Leukocyte elastase inhibitor (Serpinb1b), Rattus norvegicus [F8WGA3]

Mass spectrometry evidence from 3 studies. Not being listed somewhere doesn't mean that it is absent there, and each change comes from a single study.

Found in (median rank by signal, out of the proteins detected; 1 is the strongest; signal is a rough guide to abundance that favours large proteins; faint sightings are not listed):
- trigeminal ganglion [rank 550 of 4800 (1 study)]
- spinal dorsal horn [rank 870 of 1700 (1 study)]

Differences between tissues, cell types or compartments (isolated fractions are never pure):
- defect callus with scaffold vs contralateral bone, non-diabetic rats, 21 days — femoral bone tissue of rats — 2.7x lower (n=4)
- defect callus with scaffold vs contralateral bone, diabetic rats, 21 days — femoral bone tissue of rats — 2.1x lower (n=4)